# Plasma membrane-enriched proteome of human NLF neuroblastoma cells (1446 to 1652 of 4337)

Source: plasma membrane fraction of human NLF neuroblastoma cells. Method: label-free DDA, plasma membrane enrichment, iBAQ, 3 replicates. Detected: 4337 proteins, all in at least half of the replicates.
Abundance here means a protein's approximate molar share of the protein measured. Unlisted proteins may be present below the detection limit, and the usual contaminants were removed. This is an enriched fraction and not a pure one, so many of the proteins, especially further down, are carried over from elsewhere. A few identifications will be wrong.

FBL (rRNA 2'-O-methyltransferase fibrillarin): 63 ppm, known location: nucleus and nucleolus; PEX11B (Peroxisomal membrane protein 11B): 63 ppm, known location: peroxisome; SF3A3 (Splicing factor 3A subunit 3): 63 ppm, known location: nucleus; RAE1 (mRNA export factor RAE1): 63 ppm, known location: cytoplasm and nucleus; CYRIB (CYFIP-related Rac1 interactor B): 63 ppm, known location: membrane and mitochondrion; RAB22A (Ras-related protein Rab-22A): 63 ppm, known location: endosome membrane and cell membrane; TMEM214 (Transmembrane protein 214): 63 ppm, known location: endoplasmic reticulum; EIF3I (Eukaryotic translation initiation factor 3 subunit I): 63 ppm, known location: cytoplasm; NEGR1 (Neuronal growth regulator 1): 62 ppm, known location: cell membrane.
DPYSL3 (Dihydropyrimidinase-related protein 3): 62 ppm, known location: cytoplasm and cell projection; FDPS (Farnesyl pyrophosphate synthase): 62 ppm, known location: cytoplasm; TENM4 (Teneurin-4): 62 ppm, known location: cell membrane and cell projection; WDR77 (Methylosome protein WDR77): 62 ppm, known location: nucleus and cytoplasm; RBX1 (E3 ubiquitin-protein ligase RBX1): 62 ppm, known location: cytoplasm and nucleus; RBM47 (RNA-binding protein 47): 62 ppm, known location: nucleus and cytoplasm; ACP2 (Lysosomal acid phosphatase): 62 ppm, known location: lysosome; TPM2 (Tropomyosin beta chain): 61 ppm, known location: cytoplasm and cytoskeleton; CTSA (Lysosomal protective protein): 61 ppm, known location: lysosome.
IDH1 (Isocitrate dehydrogenase [NADP] cytoplasmic): 61 ppm, known location: cytoplasm and cytosol; KIAA2013 (Uncharacterized protein KIAA2013): 61 ppm, known location: membrane; PSMD2 (26S proteasome non-ATPase regulatory subunit 2): 61 ppm; RAB8B (Ras-related protein Rab-8B): 61 ppm, known location: cell membrane and cytoplasmic vesicle; MIA3 (Transport and Golgi organization protein 1 homolog): 61 ppm, known location: endoplasmic reticulum; ASAH1 (Acid ceramidase): 61 ppm, known location: lysosome and secreted; BRI3BP (BRI3-binding protein): 61 ppm, known location: mitochondrion; L1CAM (Neural cell adhesion molecule L1): 61 ppm, known location: cell membrane and cell projection; PRKAG1 (5'-AMP-activated protein kinase subunit gamma-1): 61 ppm.
SELENOI (Ethanolaminephosphotransferase 1): 61 ppm, known location: endoplasmic reticulum; HCCS (Holocytochrome c-type synthase): 61 ppm, known location: mitochondrion and membrane; GOT1 (Aspartate aminotransferase, cytoplasmic): 61 ppm, known location: cytoplasm; UBXN1 (UBX domain-containing protein 1): 61 ppm, known location: cytoplasm; SORCS1 (VPS10 domain-containing receptor SorCS1): 61 ppm, known location: membrane; POGLUT1 (Protein O-glucosyltransferase 1): 60 ppm, known location: endoplasmic reticulum; ITGA5 (Integrin alpha-5): 60 ppm, known location: cell membrane and cell junction; HYCC1 (Hyccin): 60 ppm, known location: cytoplasm and cytosol; RALY (RNA-binding protein Raly): 60 ppm, known location: nucleus.
PSMC1 (26S proteasome regulatory subunit 4): 60 ppm, known location: cytoplasm and nucleus; STUB1 (E3 ubiquitin-protein ligase CHIP): 60 ppm, known location: cytoplasm and nucleus; EFNB3 (Ephrin-B3): 60 ppm, known location: membrane; S100A4 (Protein S100-A4): 60 ppm, known location: secreted and nucleus; TMEM98 (Transmembrane protein 98): 60 ppm, known location: cell membrane and secreted; IPO9 (Importin-9): 60 ppm, known location: cytoplasm and nucleus; DDX17 (Probable ATP-dependent RNA helicase DDX17): 60 ppm, known location: nucleus and nucleolus; SAFB (Scaffold attachment factor B1): 60 ppm, known location: nucleus; P4HA2 (Prolyl 4-hydroxylase subunit alpha-2): 60 ppm, known location: endoplasmic reticulum.
CLGN (Calmegin): 60 ppm, known location: endoplasmic reticulum; PPP2R5E (Serine/threonine-protein phosphatase 2A 56 kDa regulatory subunit epsilon isoform): 60 ppm, known location: cytoplasm; WLS (Protein wntless homolog): 60 ppm, known location: Golgi and cytoplasmic vesicle membrane; EIF3E (Eukaryotic translation initiation factor 3 subunit E): 60 ppm, known location: cytoplasm and nucleus; SNAP29 (Synaptosomal-associated protein 29): 59 ppm, known location: cytoplasm and Golgi; SLC20A1 (Sodium-dependent phosphate transporter 1): 59 ppm, known location: cell membrane; SNRPD1 (Small nuclear ribonucleoprotein Sm D1): 59 ppm, known location: cytoplasm and cytosol; PTMS (Parathymosin): 59 ppm; EPB41L5 (Band 4.1-like protein 5): 59 ppm, known location: cytoplasm and cell junction.
DNAJC11 (DnaJ homolog subfamily C member 11): 59 ppm, known location: mitochondrion; IMPDH2 (Inosine-5'-monophosphate dehydrogenase 2): 59 ppm, known location: cytoplasm and nucleus; PPM1L (Protein phosphatase 1L): 59 ppm, known location: membrane; NSF (Vesicle-fusing ATPase): 58 ppm, known location: cytoplasm; UBE2V2 (Ubiquitin-conjugating enzyme E2 variant 2): 58 ppm; RHOBTB3 (Rho-related BTB domain-containing protein 3): 58 ppm, known location: Golgi; CTDSP1 (Carboxy-terminal domain RNA polymerase II polypeptide A small phosphatase 1): 58 ppm, known location: nucleus; SLC39A3 (Zinc transporter ZIP3): 58 ppm, known location: cell membrane and apical cell membrane; BCS1L (Mitochondrial chaperone BCS1): 58 ppm, known location: mitochondrion.
EEPD1 (Endonuclease/exonuclease/phosphatase family domain-containing protein 1): 58 ppm; CCNYL1 (Cyclin-Y-like protein 1): 58 ppm, known location: cell membrane; SEC62 (Translocation protein SEC62): 58 ppm, known location: endoplasmic reticulum; CDKAL1 (Threonylcarbamoyladenosine tRNA methylthiotransferase): 58 ppm, known location: endoplasmic reticulum; PCMT1 (Protein-L-isoaspartate(D-aspartate) O-methyltransferase): 58 ppm, known location: cytoplasm and cytosol; FUNDC2 (FUN14 domain-containing protein 2): 58 ppm, known location: mitochondrion and nucleus; SNRNP40 (U5 small nuclear ribonucleoprotein 40 kDa protein): 58 ppm, known location: nucleus; AP1B1 (AP-1 complex subunit beta-1): 58 ppm, known location: Golgi and cytoplasmic vesicle; SMIM20 (Small integral membrane protein 20): 58 ppm, detected in 2 of 3, known location: mitochondrion and secreted.
TRIO (Triple functional domain protein): 57 ppm, known location: cytoplasm and cell projection; CMTM6 (CKLF-like MARVEL transmembrane domain-containing protein 6): 57 ppm, known location: cell membrane and early endosome membrane; CTTN (Src substrate cortactin): 57 ppm, known location: cytoplasm and cytoskeleton; TMEM120A (Transmembrane protein 120A): 57 ppm, known location: cell membrane and nucleus; PSMD6 (26S proteasome non-ATPase regulatory subunit 6): 57 ppm; PRPS1 (Ribose-phosphate pyrophosphokinase 1): 57 ppm; FKBP7 (Peptidyl-prolyl cis-trans isomerase FKBP7): 57 ppm, known location: endoplasmic reticulum; TMEM70 (Transmembrane protein 70, mitochondrial): 57 ppm, known location: mitochondrion; SYNGR1 (Synaptogyrin-1): 57 ppm, known location: cytoplasmic vesicle and secretory vesicle.
PSMD11 (26S proteasome non-ATPase regulatory subunit 11): 57 ppm, known location: nucleus and cytoplasm; DKC1 (H/ACA ribonucleoprotein complex subunit DKC1): 57 ppm, known location: nucleus and nucleolus; PLS3 (Plastin-3): 57 ppm, known location: cytoplasm; ORAI1 (Calcium release-activated calcium channel protein 1): 57 ppm, known location: cell membrane and basolateral cell membrane; JPT1 (Jupiter microtubule associated homolog 1): 57 ppm, known location: nucleus and cytoplasm; HSD17B10 (3-hydroxyacyl-CoA dehydrogenase type-2): 57 ppm, known location: mitochondrion; CANT1 (Soluble calcium-activated nucleotidase 1): 56 ppm, known location: endoplasmic reticulum and Golgi; SRI (Sorcin): 56 ppm, known location: cytoplasm and sarcoplasmic reticulum membrane; ALDH7A1 (Alpha-aminoadipic semialdehyde dehydrogenase): 56 ppm, known location: cytoplasm and cytosol.
CDK6 (Cyclin-dependent kinase 6): 56 ppm, known location: cytoplasm and nucleus; EEF1E1 (Eukaryotic translation elongation factor 1 epsilon-1): 56 ppm, known location: cytoplasm and cytosol; HDGF (Hepatoma-derived growth factor): 56 ppm, known location: nucleus and cytoplasm; PAM (Peptidyl-glycine alpha-amidating monooxygenase): 56 ppm, known location: cytoplasmic vesicle and secretory vesicle membrane; SNRNP70 (U1 small nuclear ribonucleoprotein 70 kDa): 56 ppm, known location: nucleus and nucleoplasm; PNP (Purine nucleoside phosphorylase): 56 ppm, known location: cytoplasm; DUT (Deoxyuridine 5'-triphosphate nucleotidohydrolase, mitochondrial): 56 ppm, known location: nucleus and mitochondrion; RGS19 (Regulator of G-protein signaling 19): 56 ppm, known location: membrane; SRSF3 (Serine/arginine-rich splicing factor 3): 56 ppm, known location: nucleus and cytoplasm.
ALG10/ALG10B (Dol-P-Glc:Glc(2)Man(9)GlcNAc(2)-PP-Dol alpha-1,2-glucosyltransferase): 56 ppm, known location: endoplasmic reticulum; PSMD1 (26S proteasome non-ATPase regulatory subunit 1): 56 ppm; TMEM115 (Transmembrane protein 115): 55 ppm, known location: Golgi; SEPTIN10 (Septin-10): 55 ppm, known location: cytoplasm and cytoskeleton; TMX2 (Thioredoxin-related transmembrane protein 2): 55 ppm, known location: endoplasmic reticulum and mitochondrion; MYO1D (Unconventional myosin-Id): 55 ppm, known location: cytoplasm and perikaryon; RTRAF (RNA transcription, translation and transport factor protein): 55 ppm, known location: nucleus and cytoplasm; GORASP2 (Golgi reassembly-stacking protein 2): 55 ppm, known location: Golgi and endoplasmic reticulum; PABPN1 (Polyadenylate-binding protein 2): 55 ppm, known location: nucleus and cytoplasm.
CPVL (Probable serine carboxypeptidase CPVL): 55 ppm; HSPE1 (10 kDa heat shock protein, mitochondrial): 55 ppm, known location: mitochondrion; PFKL (ATP-dependent 6-phosphofructokinase, liver type): 55 ppm, known location: cytoplasm; COPS7B (COP9 signalosome complex subunit 7b): 55 ppm, known location: cytoplasm and nucleus; RCC2 (Protein RCC2): 55 ppm, known location: nucleus and nucleolus; NHP2 (H/ACA ribonucleoprotein complex subunit 2): 54 ppm, detected in 2 of 3, known location: nucleus and nucleolus; TMCO1 (Calcium load-activated calcium channel): 54 ppm, known location: endoplasmic reticulum and Golgi; RETREG2 (Reticulophagy regulator 2): 54 ppm, known location: endoplasmic reticulum; PIN4 (Peptidyl-prolyl cis-trans isomerase NIMA-interacting 4): 54 ppm, known location: nucleus and nucleolus.
GPD2 (Glycerol-3-phosphate dehydrogenase, mitochondrial): 54 ppm, known location: mitochondrion; EIF4H (Eukaryotic translation initiation factor 4H): 54 ppm, known location: cytoplasm and perinuclear region; EXTL2 (Exostosin-like 2): 54 ppm, known location: endoplasmic reticulum and secreted; DYNC1LI1 (Cytoplasmic dynein 1 light intermediate chain 1): 54 ppm, known location: cytoplasm and chromosome; SNRPA (U1 small nuclear ribonucleoprotein A): 54 ppm, known location: nucleus; GM2A (Ganglioside GM2 activator): 54 ppm, known location: lysosome; SLC29A4 (Equilibrative nucleoside transporter 4): 54 ppm, known location: cell membrane and apical cell membrane; RAB33B (Ras-related protein Rab-33B): 54 ppm, known location: Golgi and preautophagosomal structure membrane; ATL1 (Atlastin-1): 54 ppm, known location: endoplasmic reticulum and Golgi.
CDH10 (Cadherin-10): 54 ppm, known location: cell membrane; GOLGA5 (Golgin subfamily A member 5): 53 ppm, known location: Golgi; DDX47 (Probable ATP-dependent RNA helicase DDX47): 53 ppm, known location: nucleus and nucleolus; STMN3 (Stathmin-3): 53 ppm, known location: Golgi and cell projection; ATP5IF1 (ATPase inhibitor, mitochondrial): 53 ppm, known location: mitochondrion; TUBB4A (Tubulin beta-4A chain): 53 ppm, known location: cytoplasm and cytoskeleton; CSNK1G2 (Casein kinase I isoform gamma-2): 53 ppm, known location: cytoplasm and cell cortex; EBNA1BP2 (Probable rRNA-processing protein EBP2): 53 ppm, known location: nucleus and nucleolus; MRPL49 (Large ribosomal subunit protein mL49): 53 ppm, known location: mitochondrion.
WDFY3 (WD repeat and FYVE domain-containing protein 3): 53 ppm, known location: nucleus and cytoplasm; EMC4 (ER membrane protein complex subunit 4): 53 ppm, known location: endoplasmic reticulum; QARS1 (Glutamine--tRNA ligase): 53 ppm, known location: cytoplasm and cytosol; TIMM10 (Mitochondrial import inner membrane translocase subunit Tim10): 53 ppm, known location: mitochondrion; PEX14 (Peroxisomal membrane protein PEX14): 53 ppm, known location: peroxisome; IGF2BP2 (Insulin-like growth factor 2 mRNA-binding protein 2): 53 ppm, known location: nucleus and cytoplasm; HARS1 (Histidine--tRNA ligase, cytoplasmic): 53 ppm, known location: cytoplasm; PRKAR1A (cAMP-dependent protein kinase type I-alpha regulatory subunit): 53 ppm, known location: cell membrane; RNH1 (Ribonuclease inhibitor): 53 ppm, known location: cytoplasm and nucleus.
SCARB1 (Scavenger receptor class B member 1): 53 ppm, known location: cell membrane and membrane; COL5A1 (Collagen alpha-1(V) chain): 52 ppm, known location: secreted and extracellular space; PRKAR2B (cAMP-dependent protein kinase type II-beta regulatory subunit): 52 ppm, known location: cytoplasm and cell membrane; LRRC8D (Volume-regulated anion channel subunit LRRC8D): 52 ppm, known location: cell membrane and endoplasmic reticulum; EIF2S2 (Eukaryotic translation initiation factor 2 subunit 2): 52 ppm, known location: cytoplasm and cytosol; ZYX (Zyxin): 52 ppm, known location: cytoplasm and cytoskeleton; NUP155 (Nuclear pore complex protein Nup155): 52 ppm, known location: nucleus and nuclear pore complex; UXS1 (UDP-glucuronic acid decarboxylase 1): 52 ppm, known location: Golgi; CS (Citrate synthase, mitochondrial): 52 ppm, known location: mitochondrion.
SLC39A7 (Zinc transporter SLC39A7): 52 ppm, known location: endoplasmic reticulum and Golgi; PTGES2 (Prostaglandin E synthase 2): 52 ppm, known location: Golgi and cytoplasm; SLC30A5 (Proton-coupled zinc antiporter SLC30A5): 52 ppm, known location: Golgi and cytoplasmic vesicle; HPCAL1 (Hippocalcin-like protein 1): 52 ppm, known location: membrane; UBAC2 (Ubiquitin-associated domain-containing protein 2): 52 ppm, known location: endoplasmic reticulum; CNNM4 (Metal transporter CNNM4): 52 ppm, known location: cell membrane; MCM5 (DNA replication licensing factor MCM5): 51 ppm, known location: nucleus and chromosome; ITM2B (Integral membrane protein 2B): 51 ppm, known location: Golgi and cell membrane; TM2D3 (TM2 domain-containing protein 3): 51 ppm, known location: membrane.
STX18 (Syntaxin-18): 51 ppm, known location: endoplasmic reticulum and Golgi; SLC38A10 (Solute carrier family 38 member 10): 51 ppm, known location: membrane; CD36 (Platelet glycoprotein 4): 51 ppm, known location: cell membrane and membrane raft; TIMM23/TIMM23B (Mitochondrial import inner membrane translocase subunit Tim23): 51 ppm, known location: mitochondrion; PSMD3 (26S proteasome non-ATPase regulatory subunit 3): 50 ppm; PTPRA (Receptor-type tyrosine-protein phosphatase alpha): 50 ppm, known location: cell membrane and cell junction; TXNRD1 (Thioredoxin reductase 1, cytoplasmic): 50 ppm, known location: cytoplasm and nucleus; RPA3 (Replication protein A 14 kDa subunit): 50 ppm, known location: nucleus; LASP1 (LIM and SH3 domain protein 1): 50 ppm, known location: cytoplasm and cell cortex.
ADSS2 (Adenylosuccinate synthetase isozyme 2): 50 ppm, known location: cytoplasm and mitochondrion; PSME3 (Proteasome activator complex subunit 3): 50 ppm, known location: nucleus and cytoplasm; SFRP1 (Secreted frizzled-related protein 1): 50 ppm, detected in 2 of 3, known location: secreted; JTB (Protein JTB): 50 ppm, known location: membrane and mitochondrion; GPR107 (Protein GPR107): 49 ppm, known location: cell membrane and Golgi; RNF150 (RING finger protein 150): 49 ppm, known location: membrane; COX6C (Cytochrome c oxidase subunit 6C): 49 ppm, detected in 2 of 3, known location: mitochondrion; CSNK1G1 (Casein kinase I isoform gamma-1): 49 ppm, known location: cytoplasm; EFR3B (Protein EFR3 homolog B): 49 ppm, known location: cell membrane and cytoplasm.
ATAD3B (ATPase family AAA domain-containing protein 3B): 49 ppm, known location: mitochondrion; STMN2 (Stathmin-2): 49 ppm, known location: cytoplasm and perinuclear region; EPHB2 (Ephrin type-B receptor 2): 49 ppm, known location: cell membrane and cell projection; SCP2 (Sterol carrier protein 2): 49 ppm, known location: peroxisome and cytoplasm; NUP93 (Nuclear pore complex protein Nup93): 49 ppm, known location: nucleus and nuclear pore complex; ARPC5L (Actin-related protein 2/3 complex subunit 5-like protein): 49 ppm, known location: cytoplasm and cytoskeleton; CNBP (CCHC-type zinc finger nucleic acid binding protein): 49 ppm, known location: nucleus and cytoplasm; NPC1 (NPC intracellular cholesterol transporter 1): 48 ppm, known location: late endosome membrane and lysosome; ACOX1 (Peroxisomal acyl-coenzyme A oxidase 1): 48 ppm, known location: peroxisome.
ALG2 (Alpha-1,3/1,6-mannosyltransferase ALG2): 48 ppm, known location: endoplasmic reticulum; SCG2 (Secretogranin-2): 48 ppm, known location: secreted; PAFAH1B3 (Platelet-activating factor acetylhydrolase IB subunit alpha1): 48 ppm, known location: cytoplasm; HTRA2 (Serine protease HTRA2, mitochondrial): 48 ppm, known location: mitochondrion and endoplasmic reticulum; ATP13A3 (Polyamine-transporting ATPase 13A3): 48 ppm, known location: recycling endosome membrane and early endosome membrane; GMFB (Glia maturation factor beta): 48 ppm; SDK1 (Protein sidekick-1): 48 ppm, known location: cell membrane and synapse; LMNA (Prelamin-A/C): 48 ppm, known location: nucleus and nucleoplasm; HMGB2 (High mobility group protein B2): 48 ppm, known location: nucleus and chromosome.
TMPO (Lamina-associated polypeptide 2, isoform alpha): 48 ppm, known location: nucleus and chromosome; CD276 (CD276 antigen): 47 ppm, known location: membrane; NIFK (MKI67 FHA domain-interacting nucleolar phosphoprotein): 47 ppm, known location: nucleus and nucleolus; TEX264 (Testis-expressed protein 264): 47 ppm, known location: endoplasmic reticulum and cytoplasmic vesicle; PGLS (6-phosphogluconolactonase): 47 ppm, known location: cytoplasm; DDX6 (Probable ATP-dependent RNA helicase DDX6): 47 ppm, known location: cytoplasm and p-body; VEGFD (Vascular endothelial growth factor D): 47 ppm, known location: secreted; ST6GAL1 (Beta-galactoside alpha-2,6-sialyltransferase 1): 47 ppm, known location: Golgi and secreted; TRAP1 (Heat shock protein 75 kDa, mitochondrial): 47 ppm, known location: mitochondrion.